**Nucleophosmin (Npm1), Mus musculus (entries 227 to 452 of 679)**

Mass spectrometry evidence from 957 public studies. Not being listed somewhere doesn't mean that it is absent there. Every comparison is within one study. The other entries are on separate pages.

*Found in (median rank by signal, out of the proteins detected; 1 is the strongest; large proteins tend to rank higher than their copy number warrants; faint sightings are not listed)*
- distal colon — #430 of 6000 (1 study)
- tendon — #340 of 3600 (1 study)
- dorsal root ganglion — #500 of 7900 (3 studies, 280 to 650)
- colonic mucus — #220 of 1500 (1 study)
- subcutaneous white adipose tissue — #450 of 6100 (3 studies, 330 to 1200)
- blood myeloid cells — #450 of 6000 (1 study)
- kidney glomerulus — #550 of 8800 (1 study)
- small intestine epithelium — #380 of 4200 (2 studies, 150 to 610)
- circle of Willis — #380 of 4000 (1 study)
- prostate — #340 of 3100 (2 studies, 280 to 410)
- brainstem — #440 of 5000 (2 studies, 390 to 490)
- hippocampal neurons — #540 of 7300 (2 studies, 390 to 690)
- peritoneal macrophages — #520 of 6800 (1 study)
- hepatocellular carcinoma tumor — #210 of 1100 (1 study)
- proximal colon — #500 of 5900 (1 study)
- pancreatic islets — #500 of 5700 (6 studies, 98 to 780)
- femur — #400 of 3700 (2 studies, 84 to 720)
- diaphragm — #520 of 6100 (1 study)
- suprachiasmatic nucleus — #260 of 1500 (1 study)
- dentate gyrus — #410 of 3800 (2 studies, 180 to 650)
- J774A.1 cells (Mus musculus with Mycobacterium smegmatis) — #140 of 430 (1 study)
- superior mesenteric artery — #340 of 2400 (1 study)
- seminal vesicle — #160 of 560 (1 study)
- muscle — #410 of 3500 (2 studies, 380 to 440)
- lacrimal gland — #270 of 1500 (1 study)
- cerebral microvessels — #350 of 2300 (1 study)
- back skin dermis — #320 of 1900 (1 study)
- alveolar macrophages — #460 of 4000 (1 study)
- cone photoreceptors — #250 of 1100 (1 study)
- cecal submucosal edema — #340 of 2100 (1 study)
- ear dermis — #340 of 2000 (1 study)
- olfactory bulb — #470 of 3600 (3 studies, 160 to 600)
- kidney — #560 of 5100 (27 studies, middle half 450 to 760)
- muscle-tendon junction — #460 of 3400 (1 study)
- aortic root — #400 of 2400 (1 study)
- embryonic heart ventricle — #180 of 500 (1 study)
- thoracic aorta — #540 of 4400 (2 studies, 540 to 550)
- cerebellum — #500 of 3500 (12 studies, middle half 360 to 680)
- cortico-hippocampal neurons — #520 of 3800 (1 study)
- plantaris muscle — #150 of 300 (1 study)
- sciatic nerve — #630 of 5500 (6 studies, 350 to 1300)
- midbrain — #610 of 5100 (1 study)
- TtT/GF cells — #380 of 2000 (1 study)
- liver endothelial cells — #560 of 4100 (1 study)
- humerus — #140 of 240 (1 study)
- 8-cell embryo — #400 of 1900 (4 studies, 150 to 420)
- forebrain — #620 of 4700 (2 studies, 590 to 660)
- brain — #610 of 4400 (46 studies, middle half 450 to 840)
- middle cerebral artery — #300 of 1100 (1 study)
- liver — #610 of 4400 (98 studies, middle half 460 to 780)
- primary hepatocytes — #650 of 4900 (2 studies, 220 to 1100)
- cerebral cortex — #620 of 4400 (16 studies, middle half 510 to 820)
- epididymal white adipose tissue — #650 of 4800 (5 studies, 350 to 730)
- thalamus — #670 of 5200 (2 studies, 440 to 900)
- liver sinusoidal endothelial cells — #760 of 6500 (1 study)
- hypothalamus — #600 of 3900 (9 studies, middle half 460 to 710)
- heart endothelial cells — #280 of 820 (1 study)
- myeloid-derived suppressor cells — #180 of 340 (1 study)
- medial forebrain bundle — #380 of 1500 (1 study)
- skeletal muscle — #580 of 3300 (15 studies, middle half 500 to 940)
- lung neutrophils — #640 of 4000 (2 studies, 520 to 760)
- bone marrow neutrophils — #650 of 4000 (3 studies, 170 to 740)
- striatum — #700 of 4700 (11 studies, middle half 620 to 800)
- caudate putamen — #390 of 1500 (1 study)
- alveolar type 2 cells — #640 of 3700 (1 study)
- trachea — #380 of 1300 (1 study)
- motor cortex — #480 of 2100 (1 study)
- visceral adipose tissue — #850 of 6300 (2 studies, 790 to 910)
- astrocytes — #890 of 6800 (2 studies, 240 to 1500)
- frontal cortex — #710 of 4200 (3 studies, 650 to 810)
- hippocampus — #710 of 4100 (48 studies, middle half 580 to 940)
- extensor digitorum longus muscle — #650 of 3400 (2 studies, 640 to 670)
- pancreatic beta cells — #590 of 2700 (2 studies, 68 to 1100)
- ventral mesencephalon — #430 of 1500 (1 study)
- synovial fluid — #500 of 2000 (1 study)
- cortex — #660 of 3400 (4 studies, 420 to 2400)
- soleus muscle — #760 of 4200 (7 studies, 600 to 1600)
- prefrontal cortex — #880 of 5600 (4 studies, 490 to 1100)
- heart — #720 of 3700 (34 studies, middle half 510 to 920)
- feces — #280 of 560 (2 studies, 81 to 490)
- 4-cell embryo — #500 of 1700 (4 studies, 330 to 640)
- kidney (Mus musculus with Mouse kidney parvovirus) — #550 of 2100 (1 study)
- cecal contents (microbial community with Mus musculus) — #510 of 1800 (1 study)
- lung fibroblasts — #1000 of 7100 (1 study)
- nucleus pulposus — #790 of 4300 (1 study)
- mixed forebrain culture — #700 of 3300 (1 study)
- abscess interface (Mus musculus with Staphylococcus aureus) — #590 of 2200 (1 study)
- oocytes and preimplantation embryos — #650 of 2600 (1 study)
- left ventricle — #870 of 4700 (6 studies, 810 to 1800)
- aorta — #690 of 2800 (6 studies, 490 to 1900)
- flexor digitorum brevis muscle — #540 of 1700 (1 study)
- oocytes — #790 of 3600 (5 studies, 110 to 1300)
- skeletal muscle endothelial cells — #380 of 810 (1 study)
- saliva — #690 of 2700 (1 study)
- brown adipose tissue — #870 of 4300 (11 studies, middle half 750 to 1200)
- 2-cell embryo — #570 of 1800 (2 studies, 480 to 670)
- spinal cord — #770 of 3300 (5 studies, 390 to 1600)
- aortic arch — #600 of 1900 (2 studies, 440 to 770)
- subcutaneous adipose tissue — #1100 of 6200 (2 studies, 1000 to 1100)
- cortical astrocytes — #870 of 3900 (2 studies, 130 to 1600)
- kidney abscess (Mus musculus with Staphylococcus aureus) — #640 of 2100 (1 study)
- colon (Mus musculus with Citrobacter rodentium) — #980 of 4700 (1 study)
- glomeruli — #1500 of 9700 (1 study)
- late 2-cell embryo — #1100 of 5200 (2 studies, 710 to 1500)
- cardiomyocytes — #1100 of 5800 (2 studies, 900 to 1400)
- peripheral nerve — #830 of 2900 (1 study)
- lung endothelial cells — #460 of 900 (1 study)
- heart left ventricle — #840 of 2900 (7 studies, 140 to 1300)
- nucleus accumbens — #660 of 1700 (4 studies, 360 to 1400)
- 1-cell embryo — #730 of 2000 (2 studies, 560 to 900)
- skeletal muscle fibers — #680 of 1700 (2 studies, 280 to 1100)
- small mesenteric artery — #540 of 1100 (1 study)
- Purkinje cells — #850 of 2600 (1 study)
- ascites — #640 of 1500 (2 studies, 370 to 920)
- cerebrospinal fluid — #860 of 2500 (2 studies, 290 to 1400)
- adipose tissue — #1400 of 6500 (1 study)
- late 1-cell embryo — #1300 of 5200 (2 studies, 900 to 1700)
- MII oocytes — #1300 of 5200 (3 studies, 780 to 2000)
- right ventricle — #1200 of 4800 (4 studies, 780 to 1400)
- hippocampal slice culture — #760 of 1800 (1 study)
- full-grown oocytes — #840 of 2200 (1 study)
- ventral tegmental area — #1000 of 3200 (1 study)
- embryo — #1400 of 5400 (2 studies, 21 to 2800)
- corpus callosum — #1400 of 5100 (2 studies, 1300 to 1400)
- intestinal smooth muscle — #600 of 960 (1 study)
- rectus femoris muscle — #1000 of 2700 (1 study)
- tear fluid — #640 of 1100 (1 study)
- intestinal villus — #630 of 1000 (1 study)
- gastrocnemius muscle — #1100 of 3100 (6 studies, 380 to 1300)
- tibialis anterior muscle — #900 of 2000 (3 studies, 490 to 1000)
- mini-oocytes — #1600 of 6000 (1 study)
- kidney cortex — #880 of 1700 (2 studies, 590 to 1200)
- urine — #760 of 1300 (2 studies, 320 to 1200)
- blood plasma — #1100 of 2400 (1 study)
- sperm — #1500 of 4200 (3 studies, 900 to 1800)
- medial prefrontal cortex — #1200 of 2400 (1 study)
- heart infarct border zone — #1300 of 2900 (1 study)
- quadriceps muscle — #1400 of 3100 (3 studies, 800 to 1700)
- left atrium — #1800 of 5300 (2 studies, 1400 to 2300)
- right atrium — #1900 of 5500 (2 studies, 1500 to 2400)
- triceps brachii muscle — #1200 of 2000 (1 study)

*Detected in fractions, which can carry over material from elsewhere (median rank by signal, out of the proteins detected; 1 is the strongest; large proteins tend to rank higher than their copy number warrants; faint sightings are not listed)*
- embryonic stem cells, nuclear extract — #2 of 3200 (2 studies, 2 to 3)
- embryonic stem cells, nucleus — #4 of 4200 (3 studies, 3 to 6)
- embryonic stem cells, chromatin — #8 of 3400 (6 studies, 6 to 54)
- early differentiated embryonic stem cells, chromatin — #12 of 4200 (1 study)
- embryonic stem cells, cytosol — #12 of 3300 (1 study)
- embryonic stem cells, ribosome-associated proteins — #6 of 730 (1 study)
- embryonic stem cells, acid-extracted histones — #7 of 720 (2 studies, 4 to 10)
- pluripotent stem cells, chromatin — #21 of 5600 (1 study)
- brain, nucleus — #18 of 3100 (1 study)
- epiblast stem cells, chromatin — #21 of 4000 (1 study)
- brain, pericentric heterochromatin — #20 of 2800 (1 study)
- embryonic tissues, ribosomes — #9 of 570 (1 study)
- C2C12 cells, nucleus — #29 of 5800 (1 study)
- small intestinal epithelial cells, membranes — #33 of 6400 (1 study)
- hepatic stellate cells, membranes — #27 of 3900 (1 study)
- cytotoxic T cells, culture medium — #14 of 1000 (1 study)
- liver, nucleus — #24 of 2800 (1 study)
- Neuro-2a cells, insoluble fraction — #14 of 800 (1 study)
- iKras PDAC cells, OOPS organic phase — #27 of 2600 (1 study)
- hepatic stellate cells, cytosol — #30 of 3100 (1 study)
- embryonic fibroblasts, chromatin gradient fraction 5 — #17 of 570 (1 study)
- embryonic stem cells, mitotic chromosomes — #42 of 3100 (1 study)
- stem cells, chromatin — #52 of 4300 (1 study)
- small intestinal epithelial cells, cytosol — #56 of 4900 (1 study)
- MIN6 cells, extracellular vesicles — #28 of 1100 (1 study)
- embryonic fibroblasts, chromatin gradient fraction 4 — #42 of 1900 (1 study)
- forebrain excitatory neurons, nucleus — #45 of 2100 (1 study)
- embryonic stem cells, ribosome pellet — #28 of 730 (1 study)
- RAW264.7 cells, extracellular vesicles — #33 of 930 (1 study)
- induced regulatory T cells, cell surface — #53 of 2400 (1 study)
- pancreas, soluble fraction — #70 of 4000 (1 study)
- iKras PDAC cells, RNA-bound proteins (OOPS interface) — #54 of 2200 (1 study)
- liver, pericentric heterochromatin — #54 of 2100 (1 study)
- retina outer nuclear layer, outer nuclear layer — #73 of 3200 (1 study)
- mesothelial cells, cytosol — #86 of 4200 (1 study)
- embryonic fibroblasts, chromatin gradient fraction 3 — #44 of 990 (1 study)
- mesothelial cells, membranes — #110 of 6000 (1 study)
- pancreatic cancer cells, culture medium — #80 of 2800 (1 study)
- cortical neuron soma, soma — #120 of 5800 (1 study)
- leptotene/zygotene spermatocytes, chromatin — #64 of 1700 (1 study)
- Neuro-2a cells, soluble fraction — #56 of 1300 (1 study)
- brain microvessels, microvascular fragments — #160 of 9100 (1 study)
- cortical neurons, membranes — #73 of 1900 (1 study)
- pachytene/diplotene/diakinesis spermatocytes, chromatin — #85 of 2000 (1 study)
- liver, nuclear extract — #150 of 6500 (1 study)
- cortical cultures, culture medium — #96 of 2500 (1 study)
- MH-S cells, extracellular vesicles — #130 of 4300 (1 study)
- embryonic fibroblasts, culture medium — #94 of 2300 (2 studies, 35 to 150)
- pancreatic cancer cell lines, culture medium — #53 of 650 (1 study)
- prostate dorsolateral lobe, extracellular matrix — #73 of 1200 (1 study)
- 8661 pancreatic cancer cells, culture medium — #120 of 2600 (1 study)
- forebrain, ribosome-enriched fraction — #46 of 400 (1 study)
- embryonic fibroblasts, chromatin gradient fraction 2 — #100 of 1900 (1 study)
- E0771 LM2 cells, plasma membrane — #130 of 3300 (1 study)
- cortical cultures, culture medium (Mus musculus with Human alphaherpesvirus 1) — #120 of 2600 (1 study)
- kidney, nuclear extract — #200 of 7200 (1 study)
- bone marrow, cytoplasm — #210 of 7300 (1 study)
- frontal cortex, synaptosomes — #140 of 3000 (1 study)
- bone marrow neutrophils, neutrophil extracellular traps (Mus musculus with SFTS virus) — #170 of 4200 (1 study)
- T-cell blasts, exosomes — #160 of 3100 (1 study)
- C2C12 cells, cytoplasm — #250 of 6900 (1 study)
- 9091 pancreatic cancer cells, culture medium — #160 of 2700 (1 study)
- bone marrow, membranes — #300 of 8500 (1 study)
- embryonic fibroblasts, cell surface — #100 of 970 (2 studies, 42 to 160)
- Tm1 cells, culture medium — #100 of 940 (1 study)
- gonadal white adipocytes, culture medium — #280 of 6900 (1 study)
- MC3T3-E1 osteoblasts, extracellular vesicles — #87 of 650 (1 study)
- SCLC cells, extracellular vesicles — #170 of 2300 (1 study)
- cancer-associated fibroblasts, culture medium — #200 of 3400 (1 study)
- RAW264.7 cells, phagosomes — #180 of 2800 (1 study)
- embryonic fibroblasts, membranes — #220 of 3700 (1 study)
- lung, nuclear extract — #310 of 7400 (1 study)
- liver, post-nuclear supernatant — #220 of 3800 (1 study)
- cerebral cortex, cytosol — #340 of 8200 (1 study)
- brain endothelial cells, extracellular vesicles — #270 of 4900 (1 study)
- GT1-7 cells, mitochondria — #230 of 3400 (1 study)
- Renca cells, extracellular vesicles — #120 of 840 (1 study)
- bone marrow-derived dendritic cells, phagosomes — #190 of 2300 (1 study)
- retina photoreceptor segments, photoreceptor segments — #230 of 3000 (1 study)
- hepatocytes, culture medium — #160 of 1400 (1 study)
- bone marrow c-Kit+ cells, culture medium — #140 of 1000 (1 study)
- brain endothelial cells, culture medium — #200 of 2000 (1 study)
- neocortex, 80S ribosomes — #210 of 2200 (1 study)
- spinal cord, insoluble fraction — #280 of 3800 (1 study)
- J774 macrophages, light membranes — #250 of 3100 (1 study)